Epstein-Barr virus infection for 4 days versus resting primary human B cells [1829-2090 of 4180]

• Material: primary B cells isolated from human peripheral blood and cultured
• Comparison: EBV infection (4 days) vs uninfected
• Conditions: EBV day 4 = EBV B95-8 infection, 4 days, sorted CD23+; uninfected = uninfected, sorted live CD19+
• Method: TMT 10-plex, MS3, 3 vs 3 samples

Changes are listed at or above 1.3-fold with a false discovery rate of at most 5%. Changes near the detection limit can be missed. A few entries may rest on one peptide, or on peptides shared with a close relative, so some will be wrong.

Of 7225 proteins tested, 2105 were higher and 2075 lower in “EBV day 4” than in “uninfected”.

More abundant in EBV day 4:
• KCNQ5 Potassium voltage-gated channel subfamily KQT member 5: 2-fold, 2/2 agree
• CEP152 Centrosomal protein of 152 kDa: 2-fold, 3/3 agree
• SPOUT1 28S rRNA (uridine-N(3))-methyltransferase: 2-fold, 3/3 agree
• TUBB2A Tubulin beta-2A chain: 2-fold, 3/3 agree
• TTC17 Tetratricopeptide repeat protein 17: 2-fold, 3/3 agree
• CLASP1 CLIP-associating protein 1: 2-fold, 3/3 agree
• PDXDC1 Pyridoxal-dependent decarboxylase domain-containing protein 1: 2-fold, 3/3 agree
• PMPCA Mitochondrial-processing peptidase subunit alpha: 2-fold, 3/3 agree
• TYW1 S-adenosyl-L-methionine-dependent tRNA 4-demethylwyosine synthase TYW1: 2-fold, 3/3 agree
• CD274 Programmed cell death 1 ligand 1: 2-fold, 3/3 agree
• ZNHIT6 Box C/D snoRNA protein 1: 2-fold, 3/3 agree
• IMP3 U3 small nucleolar ribonucleoprotein protein IMP3: 2-fold, 3/3 agree
• MVK Mevalonate kinase: 2-fold, 3/3 agree
• RRP1B Ribosomal RNA processing protein 1 homolog B: 2-fold, 3/3 agree
• PGAM5 Serine/threonine-protein phosphatase PGAM5, mitochondrial: 2-fold, 3/3 agree
• IFT122 Intraflagellar transport protein 122 homolog: 2-fold, 2/2 agree
• NENF Neudesin: 2-fold, 3/3 agree
• EMC4 ER membrane protein complex subunit 4: 2-fold, 3/3 agree
• DNAJC21 DnaJ homolog subfamily C member 21: 2-fold, 3/3 agree
• MRPS7 Small ribosomal subunit protein uS7m: 2-fold, 3/3 agree
• KCTD5 BTB/POZ domain-containing protein KCTD5: 2-fold, 3/3 agree
• TEX2 Testis-expressed protein 2: 2-fold, 3/3 agree
• GRWD1 Glutamate-rich WD repeat-containing protein 1: 2-fold, 3/3 agree
• DNAJC7 DnaJ homolog subfamily C member 7: 2-fold, 3/3 agree
• RIOK1 Serine/threonine-protein kinase RIO1: 2-fold, 3/3 agree
• UBALD2 UBA-like domain-containing protein 2: 2-fold, 3/3 agree
• IMP4 U3 small nucleolar ribonucleoprotein protein IMP4: 2-fold, 3/3 agree
• SRPRA Signal recognition particle receptor subunit alpha: 2-fold, 3/3 agree
• SAMTOR S-adenosylmethionine sensor upstream of mTORC1: 2-fold, 2/2 agree
• CTIF CBP80/20-dependent translation initiation factor: 2-fold, 2/2 agree
• LRRC8C Volume-regulated anion channel subunit LRRC8C: 2-fold, 3/3 agree
• WDR6 tRNA (34-2'-O)-methyltransferase regulator WDR6: 2-fold, 3/3 agree
• G3BP1 Ras GTPase-activating protein-binding protein 1: 2-fold, 3/3 agree
• ATP5J2-PTCD1 Pentatricopeptide repeat-containing protein 1, mitochondrial: 2-fold, 3/3 agree
• COX16 Cytochrome c oxidase assembly protein COX16 homolog, mitochondrial: 2-fold, 3/3 agree
• NOP14 Nucleolar protein 14: 2-fold, 3/3 agree
• UBTD2 Ubiquitin domain-containing protein 2: 2-fold, 2/2 agree
• SENP5 Sentrin-specific protease 5: 2-fold, 3/3 agree
• TOMM5 Mitochondrial import receptor subunit TOM5 homolog: 2-fold, 3/3 agree
• PEX12 Peroxisome assembly protein 12: 2-fold, 2/2 agree
• PDCD11 Protein RRP5 homolog: 2-fold, 3/3 agree
• ATPAF1 ATP synthase mitochondrial F1 complex assembly factor 1: 2-fold, 3/3 agree
• ELOVL1 Very long chain fatty acid elongase 1: 2-fold, 3/3 agree
• SMYD4 Protein-lysine N-methyltransferase SMYD4: 2-fold, 3/3 agree
• EHBP1 EH domain-binding protein 1: 2-fold, 3/3 agree
• RRP15 RRP15-like protein: 2-fold, 3/3 agree
• UBE2G1 Ubiquitin-conjugating enzyme E2 G1: 2-fold, 3/3 agree
• CTSV Cathepsin L2: 2-fold, 2/2 agree
• NDUFAF1 Complex I intermediate-associated protein 30, mitochondrial: 2-fold, 3/3 agree
• BYSL Bystin: 2-fold, 3/3 agree
• DAPK3 Death-associated protein kinase 3: 2-fold, 3/3 agree
• SCO2 Protein SCO2 homolog, mitochondrial: 2-fold, 3/3 agree
• ZC3H8 Zinc finger CCCH domain-containing protein 8: 2-fold, 3/3 agree
• IARS1 Isoleucine--tRNA ligase, cytoplasmic: 2-fold, 3/3 agree
• BOLA3 BolA-like protein 3: 2-fold, 3/3 agree
• ATXN2L Ataxin-2-like protein: 2-fold, 3/3 agree
• ZNF226 Zinc finger protein 226: 2-fold, 2/2 agree
• TIMM50 Mitochondrial import inner membrane translocase subunit TIM50: 2-fold, 3/3 agree
• GAN Gigaxonin: 2-fold, 3/3 agree
• TSEN54 tRNA-splicing endonuclease subunit Sen54: 2-fold, 3/3 agree
• TRABD TraB domain-containing protein: 2-fold, 3/3 agree
• NOL8 Nucleolar protein 8: 2-fold, 3/3 agree
• SEC24A Protein transport protein Sec24A: 2-fold, 3/3 agree
• GALNT10 Polypeptide N-acetylgalactosaminyltransferase 10: 2-fold, 2/2 agree
• FAM118B Protein FAM118B: 2-fold, 2/2 agree
• UBAC1 Ubiquitin-associated domain-containing protein 1: 2-fold, 2/2 agree
• TUBB Tubulin beta chain: 2-fold, 3/3 agree
• ECSIT Evolutionarily conserved signaling intermediate in Toll pathway, mitochondrial: 2-fold, 3/3 agree
• MRPS9 Small ribosomal subunit protein uS9m: 2-fold, 3/3 agree
• TIMM21 Mitochondrial import inner membrane translocase subunit Tim21: 2-fold, 3/3 agree
• AKAP1 A-kinase anchor protein 1, mitochondrial: 2-fold, 3/3 agree
• WDCP WD repeat and coiled-coil-containing protein: 2-fold, 3/3 agree
• STK33 Serine/threonine-protein kinase 33: 2-fold, 3/3 agree
• YTHDF2 YTH domain-containing family protein 2: 2-fold, 3/3 agree
• BPNT2 Golgi-resident adenosine 3',5'-bisphosphate 3'-phosphatase: 2-fold, 2/2 agree
• OXA1L Mitochondrial inner membrane protein OXA1L: 2-fold, 3/3 agree
• BLMH Bleomycin hydrolase: 2-fold, 3/3 agree
• FASTKD5 FAST kinase domain-containing protein 5, mitochondrial: 2-fold, 3/3 agree
• ESF1 ESF1 homolog: 2-fold, 3/3 agree
• SERPINH1 Serpin H1: 2-fold, 3/3 agree
• UBE4A Ubiquitin conjugation factor E4 A: 2-fold, 3/3 agree
• HSP90AA1 Heat shock protein HSP 90-alpha: 2-fold, 3/3 agree
• GSPT1 Eukaryotic peptide chain release factor GTP-binding subunit ERF3A: 2-fold, 3/3 agree
• MRPS6 Small ribosomal subunit protein bS6m: 2-fold, 3/3 agree
• POLH DNA polymerase eta: 2-fold, 3/3 agree
• DDX10 Probable ATP-dependent RNA helicase DDX10: 2-fold, 3/3 agree
• WDR77 Methylosome protein WDR77: 2-fold, 3/3 agree
• MRM3 rRNA methyltransferase 3, mitochondrial: 2-fold, 3/3 agree
• STOM Stomatin: 2-fold, 3/3 agree
• KIF1C Kinesin-like protein KIF1C: 1.9-fold, 3/3 agree
• PFKM ATP-dependent 6-phosphofructokinase, muscle type: 1.9-fold, 3/3 agree
• MACC1 Metastasis-associated in colon cancer protein 1: 1.9-fold, 3/3 agree
• SGTA Small glutamine-rich tetratricopeptide repeat-containing protein alpha: 1.9-fold, 3/3 agree
• PDIA5 Protein disulfide-isomerase A5: 1.9-fold, 3/3 agree
• MSH2 DNA mismatch repair protein Msh2: 1.9-fold, 3/3 agree
• TMCO6 Transmembrane and coiled-coil domain-containing protein 6: 1.9-fold, 3/3 agree
• TIMM17B Mitochondrial import inner membrane translocase subunit Tim17-B: 1.9-fold, 3/3 agree
• SOAT1 Sterol O-acyltransferase 1: 1.9-fold, 3/3 agree
• CSE1L Exportin-2: 1.9-fold, 3/3 agree
• TLR10 Toll-like receptor 10: 1.9-fold, 3/3 agree
• DNAJC2 DnaJ homolog subfamily C member 2: 1.9-fold, 3/3 agree
• AIMP2 Aminoacyl tRNA synthase complex-interacting multifunctional protein 2: 1.9-fold, 3/3 agree
• UBAP2L Ubiquitin-associated protein 2-like: 1.9-fold, 3/3 agree
• SRPRB Signal recognition particle receptor subunit beta: 1.9-fold, 3/3 agree
• ILVBL 2-hydroxyacyl-CoA lyase 2: 1.9-fold, 3/3 agree
• BLRF2 Tegument protein BLRF2 from Epstein-Barr virus: 1.9-fold, 3/3 agree
• DDX18 ATP-dependent RNA helicase DDX18: 1.9-fold, 3/3 agree
• DDX19A ATP-dependent RNA helicase DDX19A: 1.9-fold, 3/3 agree
• CABLES1 CDK5 and ABL1 enzyme substrate 1: 1.9-fold, 2/2 agree
• METTL5 rRNA N(6)-adenosine-methyltransferase METTL5: 1.9-fold, 3/3 agree
• CNOT8 CCR4-NOT transcription complex subunit 8: 1.9-fold, 3/3 agree
• GATM Glycine amidinotransferase, mitochondrial: 1.9-fold, 3/3 agree
• DEGS1 Sphingolipid delta(4)-desaturase DES1: 1.9-fold, 2/2 agree
• ANAPC2 Anaphase-promoting complex subunit 2: 1.9-fold, 3/3 agree
• URB1 Nucleolar pre-ribosomal-associated protein 1: 1.9-fold, 3/3 agree
• LIMA1 LIM domain and actin-binding protein 1: 1.9-fold, 3/3 agree
• MRPS21 Small ribosomal subunit protein bS21m: 1.9-fold, 3/3 agree
• PNO1 RNA-binding protein PNO1: 1.9-fold, 3/3 agree
• ELAC2 Zinc phosphodiesterase ELAC protein 2: 1.9-fold, 3/3 agree
• MPHOSPH10 U3 small nucleolar ribonucleoprotein protein MPP10: 1.9-fold, 3/3 agree
• MYBBP1A Myb-binding protein 1A: 1.9-fold, 3/3 agree
• HSPA9 Stress-70 protein, mitochondrial: 1.9-fold, 3/3 agree
• APEX2 DNA-(apurinic or apyrimidinic site) endonuclease 2: 1.9-fold, 2/2 agree
• SDF4 45 kDa calcium-binding protein: 1.9-fold, 3/3 agree
• MTPAP Poly(A) RNA polymerase, mitochondrial: 1.9-fold, 3/3 agree
• RCN1 Reticulocalbin-1: 1.9-fold, 3/3 agree
• DAPK2 Death-associated protein kinase 2: 1.9-fold, 3/3 agree
• PC Pyruvate carboxylase, mitochondrial: 1.9-fold, 3/3 agree
• GTF2H5 General transcription factor IIH subunit 5: 1.9-fold, 3/3 agree
• CERS6 Ceramide synthase 6: 1.9-fold, 2/2 agree
• GRAP2 GRB2-related adapter protein 2: 1.9-fold, 3/3 agree

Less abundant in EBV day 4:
• COQ7 NADPH-dependent 3-demethoxyubiquinone 3-hydroxylase, mitochondrial: 1.9-fold, 3/3 agree
• TSPYL1 Testis-specific Y-encoded-like protein 1: 1.9-fold, 3/3 agree
• TMED1 Transmembrane emp24 domain-containing protein 1: 1.9-fold, 3/3 agree
• UGGT1 UDP-glucose:glycoprotein glucosyltransferase 1: 1.9-fold, 3/3 agree
• WRAP73 WD repeat-containing protein WRAP73: 1.9-fold, 2/2 agree
• CLK4 Dual specificity protein kinase CLK4: 1.9-fold, 2/2 agree
• MCEE Methylmalonyl-CoA epimerase, mitochondrial: 1.9-fold, 2/2 agree
• TRPT1 tRNA 2'-phosphotransferase 1: 1.9-fold, 2/2 agree
• RP2 Protein XRP2: 1.9-fold, 3/3 agree
• KMT5A N-lysine methyltransferase KMT5A: 1.9-fold, 3/3 agree
• SWAP70 Switch-associated protein 70: 1.9-fold, 3/3 agree
• NCKAP1L Nck-associated protein 1-like: 1.9-fold, 3/3 agree
• ANKRD13A Ankyrin repeat domain-containing protein 13A: 1.9-fold, 3/3 agree
• DOCK8 Dedicator of cytokinesis protein 8: 1.9-fold, 3/3 agree
• LAMP2 Lysosome-associated membrane glycoprotein 2: 1.9-fold, 3/3 agree
• AK3 GTP:AMP phosphotransferase AK3, mitochondrial: 1.9-fold, 3/3 agree
• WDR59 GATOR2 complex protein WDR59: 1.9-fold, 3/3 agree
• IAH1 Isoamyl acetate-hydrolyzing esterase 1 homolog: 1.9-fold, 3/3 agree
• ZNF362 Zinc finger protein 362: 1.9-fold, 3/3 agree
• WASHC2C WASH complex subunit 2C: 1.9-fold, 3/3 agree
• HMOX1 Heme oxygenase 1: 1.9-fold, 3/3 agree
• TOM1 Target of Myb1 membrane trafficking protein: 1.9-fold, 3/3 agree
• HERC4 Probable E3 ubiquitin-protein ligase HERC4: 1.9-fold, 3/3 agree
• XPC DNA repair protein complementing XP-C cells: 1.9-fold, 3/3 agree
• SP110 Sp110 nuclear body protein: 1.9-fold, 3/3 agree
• NDUFC1 NADH dehydrogenase [ubiquinone] 1 subunit C1, mitochondrial: 1.9-fold, 3/3 agree
• ZBTB38 Zinc finger and BTB domain-containing protein 38: 1.9-fold, 3/3 agree
• ARID4B AT-rich interactive domain-containing protein 4B: 1.9-fold, 3/3 agree
• VPS41 Vacuolar protein sorting-associated protein 41 homolog: 1.9-fold, 3/3 agree
• AIM2 Interferon-inducible protein AIM2: 1.9-fold, 3/3 agree
• ALMS1 Centrosome-associated protein ALMS1: 1.9-fold, 3/3 agree
• MYO1G Unconventional myosin-Ig: 1.9-fold, 3/3 agree
• SH3GLB2 Endophilin-B2: 1.9-fold, 3/3 agree
• HMGCL Hydroxymethylglutaryl-CoA lyase, mitochondrial: 1.9-fold, 3/3 agree
• SUDS3 Sin3 histone deacetylase corepressor complex component SDS3: 1.9-fold, 3/3 agree
• ZNF143 Zinc finger protein 143: 1.9-fold, 3/3 agree
• ATE1 Arginyl-tRNA--protein transferase 1: 1.9-fold, 3/3 agree
• SH3TC1 SH3 domain and tetratricopeptide repeat-containing protein 1: 1.8-fold, 3/3 agree
• MNDA Myeloid cell nuclear differentiation antigen: 1.8-fold, 3/3 agree
• BCAP31 B-cell receptor-associated protein 31: 1.8-fold, 3/3 agree
• TBL1X F-box-like/WD repeat-containing protein TBL1X: 1.8-fold, 3/3 agree
• HNRNPD Heterogeneous nuclear ribonucleoprotein D0: 1.8-fold, 3/3 agree
• TNS3 Tensin-3: 1.8-fold, 3/3 agree
• SNX6 Sorting nexin-6: 1.8-fold, 3/3 agree
• TERF2 Telomeric repeat-binding factor 2: 1.8-fold, 3/3 agree
• RESF1 Retroelement silencing factor 1: 1.8-fold, 3/3 agree
• CRBN Protein cereblon: 1.8-fold, 3/3 agree
• FLOT2 Flotillin-2: 1.8-fold, 3/3 agree
• KDM2B Lysine-specific demethylase 2B: 1.8-fold, 2/2 agree
• ARID5B AT-rich interactive domain-containing protein 5B: 1.8-fold, 3/3 agree
• STK38 Serine/threonine-protein kinase 38: 1.8-fold, 3/3 agree
• PLCB2 1-phosphatidylinositol 4,5-bisphosphate phosphodiesterase beta-2: 1.8-fold, 3/3 agree
• LPP Lipoma-preferred partner: 1.8-fold, 2/2 agree
• UBC Polyubiquitin-C: 1.8-fold, 3/3 agree
• HK1 Hexokinase-1: 1.8-fold, 3/3 agree
• GNA12 Guanine nucleotide-binding protein subunit alpha-12: 1.8-fold, 3/3 agree
• ACTB Actin, cytoplasmic 1: 1.8-fold, 3/3 agree
• SCAF1 Splicing factor, arginine/serine-rich 19: 1.8-fold, 3/3 agree
• KRIT1 Krev interaction trapped protein 1: 1.8-fold, 3/3 agree
• SMPD2 Sphingomyelin phosphodiesterase 2: 1.8-fold, 2/2 agree
• SNX5 Sorting nexin-5: 1.8-fold, 3/3 agree
• PSMD5 26S proteasome non-ATPase regulatory subunit 5: 1.8-fold, 3/3 agree
• CCR6 C-C chemokine receptor type 6: 1.8-fold, 3/3 agree
• RHOT1 Mitochondrial Rho GTPase 1: 1.8-fold, 3/3 agree
• RPRD1B Regulation of nuclear pre-mRNA domain-containing protein 1B: 1.8-fold, 3/3 agree
• PIP4P1 Type 1 phosphatidylinositol 4,5-bisphosphate 4-phosphatase: 1.8-fold, 3/3 agree
• ZNF512B Zinc finger protein 512B: 1.8-fold, 3/3 agree
• DAD1 Dolichyl-diphosphooligosaccharide--protein glycosyltransferase subunit DAD1: 1.8-fold, 2/2 agree
• OPA1 Dynamin-like GTPase OPA1, mitochondrial: 1.8-fold, 3/3 agree
• TOP2B DNA topoisomerase 2-beta: 1.8-fold, 3/3 agree
• CCM2 Cerebral cavernous malformations 2 protein: 1.8-fold, 3/3 agree
• CEP250 Centrosome-associated protein CEP250: 1.8-fold, 3/3 agree
• MYO18A Unconventional myosin-XVIIIa: 1.8-fold, 3/3 agree
• PFN2 Profilin-2: 1.8-fold, 2/2 agree
• FGR Tyrosine-protein kinase Fgr: 1.8-fold, 3/3 agree
• PML Protein PML: 1.8-fold, 3/3 agree
• PSIP1 PC4 and SFRS1-interacting protein: 1.8-fold, 3/3 agree
• KMT2A Histone-lysine N-methyltransferase 2A: 1.8-fold, 3/3 agree
• ITSN2 Intersectin-2: 1.8-fold, 3/3 agree
• VPS11 Vacuolar protein sorting-associated protein 11 homolog: 1.8-fold, 3/3 agree
• MPG DNA-3-methyladenine glycosylase: 1.8-fold, 3/3 agree
• MAP3K8 Mitogen-activated protein kinase kinase kinase 8: 1.8-fold, 3/3 agree
• WASF2 Actin-binding protein WASF2: 1.8-fold, 3/3 agree
• ATXN1L Ataxin-1-like: 1.8-fold, 3/3 agree
• PHIP PH-interacting protein: 1.8-fold, 3/3 agree
• UXS1 UDP-glucuronic acid decarboxylase 1: 1.8-fold, 2/2 agree
• SEPHS2 Selenide, water dikinase 2: 1.8-fold, 3/3 agree
• SEC23A Protein transport protein Sec23A: 1.8-fold, 3/3 agree
• APAF1 Apoptotic protease-activating factor 1: 1.8-fold, 3/3 agree
• ABHD10 Palmitoyl-protein thioesterase ABHD10, mitochondrial: 1.8-fold, 3/3 agree
• CRTC2 CREB-regulated transcription coactivator 2: 1.8-fold, 3/3 agree
• SETD1B Histone-lysine N-methyltransferase SETD1B: 1.8-fold, 3/3 agree
• PRKAR1A cAMP-dependent protein kinase type I-alpha regulatory subunit: 1.8-fold, 3/3 agree
• IRAG2 Inositol 1,4,5-triphosphate receptor associated 2: 1.8-fold, 3/3 agree
• RAB2A Ras-related protein Rab-2A: 1.8-fold, 3/3 agree
• TBC1D23 TBC1 domain family member 23: 1.8-fold, 3/3 agree
• WIPF1 WAS/WASL-interacting protein family member 1: 1.8-fold, 3/3 agree
• TRIO Triple functional domain protein: 1.8-fold, 3/3 agree
• RRAS Ras-related protein R-Ras: 1.8-fold, 3/3 agree
• UBTF Nucleolar transcription factor 1: 1.8-fold, 3/3 agree
• ARAF Serine/threonine-protein kinase A-Raf: 1.8-fold, 3/3 agree
• ZNF532 Zinc finger protein 532: 1.8-fold, 2/2 agree
• ARPC1B Actin-related protein 2/3 complex subunit 1B: 1.8-fold, 3/3 agree
• DYNLL2 Dynein light chain 2, cytoplasmic: 1.8-fold, 2/2 agree
• CABIN1 Calcineurin-binding protein cabin-1: 1.8-fold, 3/3 agree
• UEVLD Ubiquitin-conjugating enzyme E2 variant 3: 1.8-fold, 2/2 agree
• PITHD1 PITH domain-containing protein 1: 1.8-fold, 3/3 agree
• SNX3 Sorting nexin-3: 1.8-fold, 3/3 agree
• AFG1L AFG1-like ATPase: 1.8-fold, 3/3 agree
• TBC1D5 TBC1 domain family member 5: 1.8-fold, 3/3 agree
• OMA1 Metalloendopeptidase OMA1, mitochondrial: 1.8-fold, 3/3 agree
• SEPTIN6 Septin-6: 1.8-fold, 3/3 agree
• DMXL1 DmX-like protein 1: 1.8-fold, 3/3 agree
• AKR1B15 Aldo-keto reductase family 1 member B15: 1.8-fold, 2/2 agree
• CD79B B-cell antigen receptor complex-associated protein beta chain: 1.8-fold, 3/3 agree
• WDR25 WD repeat-containing protein 25: 1.8-fold, 2/2 agree
• SDE2 Splicing regulator SDE2: 1.8-fold, 3/3 agree
• THAP4 Peroxynitrite isomerase THAP4: 1.8-fold, 3/3 agree
• SLC25A51 Mitochondrial nicotinamide adenine dinucleotide transporter SLC25A51: 1.8-fold, 3/3 agree
• TRAPPC10 Trafficking protein particle complex subunit 10: 1.8-fold, 3/3 agree
• HINT2 Adenosine 5'-monophosphoramidase HINT2: 1.8-fold, 3/3 agree
• MMAA Methylmalonic aciduria type A protein, mitochondrial: 1.8-fold, 3/3 agree
• CFL2 Cofilin-2: 1.8-fold, 3/3 agree
• C2CD5 C2 domain-containing protein 5: 1.8-fold, 3/3 agree
• VRK3 Serine/threonine-protein kinase VRK3: 1.8-fold, 3/3 agree
• ACTR3 Actin-related protein 3: 1.8-fold, 3/3 agree
• NFYA Nuclear transcription factor Y subunit alpha: 1.8-fold, 3/3 agree
• TAF1 Transcription initiation factor TFIID subunit 1: 1.8-fold, 3/3 agree
• GSTM1 Glutathione S-transferase Mu 1: 1.8-fold, 3/3 agree
• CCDC69 Coiled-coil domain-containing protein 69: 1.8-fold, 3/3 agree
• RBSN Rabenosyn-5: 1.8-fold, 2/2 agree